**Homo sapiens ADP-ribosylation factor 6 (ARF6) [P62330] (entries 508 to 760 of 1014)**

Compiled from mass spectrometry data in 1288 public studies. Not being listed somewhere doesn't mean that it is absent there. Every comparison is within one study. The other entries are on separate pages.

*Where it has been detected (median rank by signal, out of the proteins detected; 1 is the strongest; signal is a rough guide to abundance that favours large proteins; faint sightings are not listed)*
  skull: #1700 of 4200 (2 studies, 1600 to 1800)
  foreskin fibroblasts: #1400 of 3000 (3 studies, 1200 to 2400)
  peripheral blood leukemia cells: #2000 of 5600 (3 studies, 1600 to 2000)
  kidney organoids: #1600 of 3800 (2 studies, 1200 to 2100)
  T2 cells: #1800 of 4700 (1 study)
  cortical organoids: #1800 of 4900 (4 studies, 1200 to 2000)
  HFFF-TERT fibroblasts: #2200 of 6900 (2 studies, 1900 to 2500)
  synovial membrane: #2200 of 7000 (1 study)
  pancreatic duct-like organoids: #1900 of 5200 (2 studies, 1000 to 2800)
  brown adipocytes: #1500 of 3100 (1 study)
  HCT-15 cells: #2000 of 5900 (2 studies, 1300 to 2800)
  A549-ACE2 cells (Homo sapiens with Severe acute respiratory syndrome-related coronavirus): #2000 of 5700 (1 study)
  monocytes: #1400 of 2900 (4 studies, 890 to 2400)
  NCH82 cells: #1400 of 2600 (1 study)
  MelJuSo cells: #1900 of 5000 (2 studies, 1800 to 2000)
  LM3 cells: #1900 of 5300 (1 study)
  HBLAK cells: #1300 of 2400 (1 study)
  stem cell-derived cerebral organoids: #2000 of 5600 (1 study)
  SCC61 cells: #1500 of 3300 (1 study)
  adipose-derived stem cells: #1500 of 3100 (1 study)
  skeletal muscle fibers: #1300 of 2400 (3 studies, 660 to 1500)
  MRC-5 cells (Homo sapiens with Simian adenovirus Y25 with Severe acute respiratory syndrome coronavirus 2): #2100 of 5900 (1 study)
  KARPAS-45 cells: #1600 of 3400 (1 study)
  RD cells: #2400 of 7700 (2 studies, 1400 to 3400)
  Hs 766T cells: #1300 of 2400 (2 studies, 1200 to 1400)
  KYSE-270 cells: #2500 of 8300 (1 study)
  iPSC-derived retinal pigment epithelium: #2400 of 7600 (1 study)
  premotor cortex: #1700 of 3700 (1 study)
  C-28/I2 cells: #1700 of 3800 (1 study)
  RT-112 cells: #1400 of 2600 (1 study)
  ocular surface: #1100 of 1600 (1 study)
  HEK293T cells: #2100 of 5700 (32 studies, middle half 1600 to 2700)
  Hep3B2.1-7 cells: #2200 of 6600 (1 study)
  MOLT-4 cells: #2100 of 5600 (2 studies, 1400 to 2700)
  NALM-6 cells: #2500 of 8100 (1 study)
  meningioma: #1300 of 2100 (1 study)
  786-O cells: #1200 of 1900 (2 studies, 990 to 1400)
  tonsil: #1700 of 3600 (2 studies, 1400 to 2000)
  A-498 cells: #2000 of 5300 (2 studies, 1400 to 2700)
  3D bone model: #1600 of 3300 (1 study)
  patient-derived glioblastoma cells: #1800 of 4100 (1 study)
  HEK293A cells: #1800 of 4400 (1 study)
  OCI-Ly1 cells: #2500 of 7900 (1 study)
  293T cells: #2000 of 5400 (2 studies, 1800 to 2300)
  SGBS preadipocytes: #1400 of 2600 (1 study)
  iPSC-derived cortical neurons: #2100 of 5500 (2 studies, 1800 to 2400)
  KG-1a cells: #2200 of 6000 (1 study)
  H292 cells: #1100 of 1700 (1 study)
  HLE-B3 cells: #1900 of 4600 (1 study)
  HFE cells: #1200 of 1700 (1 study)
  Huh7 xenograft tumor (Homo sapiens with Mus musculus): #1900 of 4400 (1 study)
  luminal progenitor cells: #2200 of 5800 (1 study)
  thyroid: #1300 of 2200 (1 study)
  ML-2 cells: #2200 of 5800 (1 study)
  hESC-derived organoids: #2400 of 7200 (1 study)
  JSQ-3 cells: #1600 of 3300 (1 study)
  HSMM-C3 cells: #1800 of 4100 (1 study)
  OKF6/TERT1 cells: #1800 of 4100 (1 study)
  medulloblastoma: #2500 of 7700 (2 studies, 2200 to 2800)
  frontal cortex: #1800 of 4100 (3 studies, 1000 to 2200)
  dentate gyrus: #2000 of 4900 (1 study)
  RD cells (Homo sapiens with Enterovirus A71): #1500 of 2600 (1 study)
  OV81.2 cells: #2400 of 7200 (1 study)
  lymphoblastoid cells: #1700 of 3600 (2 studies, 1600 to 1900)
  neural progenitor cells: #2500 of 7300 (3 studies, 950 to 2900)
  HFF cells infected with parasites (Toxoplasma gondii with Homo sapiens): #1800 of 4000 (1 study)
  HL-60 cells: #2200 of 5500 (4 studies, 580 to 4100)
  MDA-MB-468 cells: #2200 of 5600 (5 studies, 860 to 2500)
  metastatic pancreatic ductal adenocarcinoma tumor: #2400 of 7000 (1 study)
  high-grade glioma: #1700 of 3500 (2 studies, 1500 to 1900)
  SUP-T1 cells: #1500 of 2700 (2 studies, 1200 to 1800)
  NCI-H929 cells: #2700 of 8500 (1 study)
  brain microvascular endothelial cells: #2000 of 4900 (5 studies, 1200 to 2300)
  infected red blood cells (Plasmodium falciparum with Homo sapiens): #1300 of 1900 (1 study)
  right atrial appendage: #1800 of 3900 (1 study)
  HPDE cells: #1500 of 2500 (1 study)
  motor cortex: #1600 of 3000 (1 study)
  bone marrow: #1800 of 3800 (2 studies, 710 to 2900)
  NB1 cells: #2700 of 8300 (2 studies, 730 to 4700)
  C3A cells: #1700 of 3400 (1 study)
  MM.1S cells: #2300 of 5900 (7 studies, 960 to 3200)
  bone marrow mesenchymal stem cells: #1900 of 4000 (3 studies, 1100 to 4400)
  EOL-1 cells: #2300 of 5900 (1 study)
  brain: #2100 of 5100 (3 studies, 1300 to 2400)
  urine: #1500 of 2500 (2 studies, 1200 to 1800)
  RKO cells: #2300 of 5900 (7 studies, 320 to 3400)
  TIG-3 cells: #2400 of 6700 (1 study)
  U251 cells: #2200 of 5400 (3 studies, 2100 to 2500)
  embryonic stem cells: #2600 of 7200 (5 studies, 1400 to 4000)
  bone marrow stromal cells: #1600 of 2800 (2 studies, 940 to 2300)
  K562 cells: #2400 of 6200 (20 studies, middle half 1600 to 3100)
  medulloblastoma tumor: #2800 of 8300 (1 study)
  thymus: #1700 of 3100 (1 study)
  KG-1 cells: #2400 of 6000 (1 study)
  meninges: #1700 of 3100 (1 study)
  fibroblasts (Homo sapiens with human cytomegalovirus): #2500 of 6600 (1 study)
  skeletal muscle: #1800 of 3600 (6 studies, 610 to 3200)
  HEL cells: #2300 of 5500 (1 study)
  stem cell-derived islets: #2100 of 4700 (1 study)
  iPSC-derived cardiac cells: #2600 of 6800 (1 study)
  A549-ACE2 cells: #2400 of 5700 (3 studies, 1800 to 3800)
  left ventricle: #2200 of 5000 (5 studies, 1700 to 2700)
  oral squamous cell carcinoma: #2100 of 4600 (1 study)
  Mono-Mac-6 cells: #2400 of 6000 (1 study)
  OCI-AML5 cells: #2400 of 5900 (1 study)
  bladder cancer cell lines: #2200 of 4900 (1 study)
  SNU-423 cells: #2600 of 6600 (1 study)
  Huh7 cells (Homo sapiens with SARS coronavirus): #2500 of 6500 (1 study)
  A549 cells (Homo sapiens with Human adenovirus C serotype 5): #2400 of 5600 (1 study)
  fibroblasts (Homo sapiens with Human betaherpesvirus 5): #2600 of 6900 (1 study)
  testis: #2000 of 3900 (2 studies, 1100 to 2900)
  PeTa cells: #1900 of 3700 (1 study)
  ascending colon: #1500 of 2300 (1 study)
  placenta: #1600 of 2500 (1 study)
  OMM2.3 cells: #1800 of 3300 (1 study)
  intracellular in epithelial cells (Pseudomonas aeruginosa with Homo sapiens): #2100 of 4200 (1 study)
  medulla oblongata: #1700 of 2900 (1 study)
  monocyte-derived dendritic cells: #1500 of 2100 (1 study)
  mesenchymal stem cells: #2500 of 6300 (3 studies, 1200 to 3500)
  iPS cells: #2000 of 3800 (4 studies, 1400 to 2200)
  B cells: #1700 of 2900 (3 studies, 1100 to 3400)
  Ramos cells: #2400 of 5500 (4 studies, 2100 to 2900)
  SF188 cells: #1700 of 2800 (1 study)
  NB4 cells: #2300 of 4900 (2 studies, 1700 to 2800)
  SK-N-BE(2) cells: #2600 of 6600 (2 studies, 2000 to 3200)
  A549-ACE2 cells (Homo sapiens with Severe acute respiratory syndrome coronavirus 2): #2500 of 5700 (3 studies, 2000 to 3600)
  vertebra bone marrow: #2400 of 5400 (1 study)
  pleura: #2400 of 5500 (1 study)
  ReN-derived astrocytes: #1600 of 2300 (1 study)
  tumor interstitial fluid: #1600 of 2200 (1 study)
  diffuse intrinsic pontine glioma cells: #1900 of 3300 (1 study)
  UT-7 cells: #2500 of 5900 (1 study)
  K029A cells: #2700 of 6600 (1 study)
  nasal mucosa: #2100 of 4000 (1 study)
  SH-SY5Y cells: #2900 of 7500 (11 studies, middle half 2000 to 3600)
  22Rv1 cells: #2500 of 5600 (6 studies, 1800 to 4300)
  OV231 cells: #2800 of 7200 (1 study)
  mesangial cells: #2800 of 6800 (1 study)
  NCI-H838 cells: #1900 of 3100 (1 study)
  AsPC-1 cells: #2100 of 4000 (3 studies, 1400 to 2600)
  iPSC-derived myoblasts: #2500 of 5700 (1 study)
  HFF-1 cells (Homo sapiens with Monkeypox virus): #1900 of 3000 (1 study)
  HFFF-TERT fibroblasts (Homo sapiens with Human betaherpesvirus 5): #2800 of 7000 (2 studies, 2600 to 3000)
  Patu-T cells: #1800 of 2800 (1 study)
  LNCaP AI cells: #2800 of 6700 (1 study)
  fibroblastic foci: #1800 of 2700 (1 study)
  right atrium: #2500 of 5300 (1 study)
  PEO1 cells: #2700 of 6300 (1 study)
  BJ-5ta cells: #2700 of 6400 (1 study)
  endometrium: #2200 of 4000 (1 study)
  neuroblastoma cells: #2100 of 3800 (1 study)
  SK-MEL-239 cells: #2400 of 4700 (1 study)
  MM6 cells: #2700 of 5900 (1 study)
  H226 cells: #2000 of 3100 (1 study)
  ME-1 cells: #2600 of 5800 (1 study)
  SW480 and SW620 cells: #2100 of 3700 (1 study)
  soleus muscle: #2400 of 4700 (2 studies, 1300 to 3500)
  midbrain organoids: #2800 of 6300 (1 study)
  U1 cells (Homo sapiens with Human immunodeficiency virus 1): #2800 of 6400 (1 study)
  honeycomb cyst airway: #2100 of 3500 (1 study)
  OMM2.5 cells: #2000 of 3400 (1 study)
  SQ20B cells: #2000 of 3200 (1 study)
  colon submucosa/wall: #1900 of 3000 (1 study)
  cardiac organoids: #2600 of 5200 (2 studies, 2500 to 2700)
  U937 cells: #2600 of 5400 (6 studies, 1500 to 4200)
  anterior lens capsule: #2600 of 5500 (1 study)
  stem cell-derived cardiomyocyte aggregates: #2200 of 4000 (1 study)
  kidney tubules: #2500 of 5000 (1 study)
  small airway: #1800 of 2600 (1 study)
  muscle-tendon tissue: #2000 of 3000 (1 study)
  SK-N-BE(2) cells (Homo sapiens with Human alphaherpesvirus 3): #2700 of 5600 (1 study)
  SD-1 cells: #2700 of 5700 (1 study)
  PLB-985 cells: #2800 of 5900 (1 study)
  RS4;11 cells: #2800 of 5800 (1 study)
  OCI-AML2 cells: #2600 of 5200 (2 studies)
  left atrium: #2700 of 5300 (1 study)
  PL-21 cells: #2800 of 5700 (1 study)
  ovarian carcinoma: #2400 of 4400 (1 study)
  iPSC-derived neural cells: #3400 of 8300 (1 study)
  THP-1 cells (Homo sapiens with Semliki Forest virus): #2600 of 4900 (1 study)
  H9 embryonic stem cells: #2500 of 4600 (1 study)
  hematopoietic stem cells: #2200 of 3500 (1 study)
  JJN-3 cells: #3500 of 8400 (1 study)
  Flp-In 293 cells: #3300 of 7700 (1 study)
  UM-UC-3 cells: #2700 of 5200 (1 study)
  liver sinusoidal endothelial cells: #3100 of 6800 (1 study)
  temporal lobe: #2300 of 3800 (1 study)
  2102Ep cells: #2200 of 3200 (1 study)
  iPSC-derived podocytes: #2200 of 3400 (1 study)
  Ewing sarcoma cells: #3300 of 7300 (1 study)
  A549-hACE2 cells: #3200 of 6700 (1 study)
  A549-hACE2 cells (Homo sapiens with Severe acute respiratory syndrome coronavirus 2): #3200 of 6700 (1 study)
  middle temporal gyrus: #2200 of 3200 (1 study)
  naive pluripotent stem cells: #2600 of 4300 (1 study)
  Huh7 cells (Homo sapiens with MERS coronavirus): #3300 of 6900 (1 study)
  SET-2 cells: #3000 of 5900 (1 study)
  paraganglioma: #2300 of 3500 (1 study)
  sensorimotor cortex: #2200 of 3200 (1 study)
  ovarian clear cell carcinoma cells: #3100 of 6100 (1 study)
  H4 cells: #2800 of 5100 (1 study)
  JeKo-1 cells: #3000 of 5500 (1 study)
  SIG-M5 cells: #3100 of 5800 (1 study)
  BeWo b30 cells: #2600 of 4000 (1 study)
  bone marrow plasma cells: #2600 of 3900 (1 study)
  HFFF-TERT fibroblasts (Homo sapiens with human cytomegalovirus): #3200 of 5800 (1 study)
  TEX cells: #3400 of 6800 (1 study)
  pelvis bone marrow: #3100 of 5500 (1 study)
  Kasumi-1 cells: #3300 of 5900 (1 study)
  brain organoids (Homo sapiens with Oropouche virus): #3100 of 5200 (1 study)
  NT2-D1 cells: #3000 of 4800 (1 study)
  MKL-1 cells (Homo sapiens with Merkel cell polyomavirus): #2700 of 3900 (1 study)
  interventricular septum: #3200 of 5400 (1 study)
  heart left ventricle: #3200 of 5500 (3 studies, 1400 to 3400)
  KMS-34 cells: #3000 of 4700 (1 study)
  CD34+ hematopoietic stem/progenitor cells: #3600 of 7000 (1 study)
  hippocampus: #3000 of 4800 (1 study)
  renal proximal tubular epithelial cells: #3800 of 7500 (1 study)
  HEL92.1.7 cells: #3400 of 5800 (1 study)
  urothelial cells: #3800 of 7500 (1 study)
  renal proximal tubular epithelial cells (Homo sapiens with BK polyomavirus): #3900 of 7500 (1 study)
  urothelial cells (Homo sapiens with BK polyomavirus): #3900 of 7500 (1 study)
  choroid plexus organoids: #3600 of 6300 (1 study)
  skull bone marrow: #3000 of 4300 (1 study)
  HFFF2 cells: #3800 of 6700 (1 study)
  fibroblasts (Homo sapiens with Murine respirovirus): #4000 of 7300 (1 study)
  D283 Med cells: #4600 of 9600 (1 study)
  cervical squamous cell carcinoma cells: #3900 of 6300 (1 study)
  hepatic stellate cells: #3900 of 6400 (1 study)
  iPSC-derived astrocytes (Homo sapiens with JC polyomavirus): #4300 of 7600 (1 study)
  SKM-1 cells: #3800 of 6000 (1 study)
  osteoblasts: #4300 of 7100 (1 study)
  HFFF2 cells (Homo sapiens with Human betaherpesvirus 5): #4200 of 6800 (1 study)
  embryoid bodies: #4400 of 7200 (1 study)
  MD55A3 cells: #4900 of 7700 (1 study)
  giant cell tumor of bone cells: #4700 of 7000 (1 study)
  RC-K8 cells: #5000 of 7800 (1 study)
  GSC456 glioblastoma stem cells: #4700 of 7000 (1 study)
  pancreatic neuroendocrine neoplasm: #4800 of 7000 (1 study)

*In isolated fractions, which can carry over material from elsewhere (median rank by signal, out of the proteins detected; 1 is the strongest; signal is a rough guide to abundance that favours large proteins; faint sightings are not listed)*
  HUVEC, extracellular vesicles (Homo sapiens with Zika virus): #41 of 660 (1 study)
  C91/PL cells, virions (Homo sapiens with Human T-lymphotropic virus 1): #93 of 2100 (1 study)
  HIPEC cells, extracellular vesicles: #110 of 2200 (1 study)
  MOLM-14 cells, extracellular vesicles: #130 of 2800 (1 study)
  K562 cells, lysosomal insoluble fraction: #160 of 3600 (1 study)
  A549 cells, early endosomes (Homo sapiens with Influenza A virus): #250 of 7400 (1 study)
  HIPEC cells, extracellular vesicles (Homo sapiens with Human betaherpesvirus 5): #150 of 2300 (1 study)
  fibroblasts, mitochondria-enriched membranes: #200 of 3100 (1 study)
  KE-37 cells, centrosomes: #200 of 3000 (1 study)
  K562 cells, lysosomes: #230 of 3700 (1 study)
  MT-2 cells, extracellular vesicles (Homo sapiens with human T-lymphotropic virus 1): #92 of 570 (1 study)
  ascites, extracellular vesicles: #170 of 1600 (2 studies, 33 to 310)
  MDA-MB-231 cells, extracellular vesicles: #210 of 2000 (4 studies, 120 to 410)
  natural killer cells, extracellular vesicles: #120 of 700 (1 study)
  MCF10A cells, extracellular vesicles: #190 of 1500 (2 studies, 140 to 240)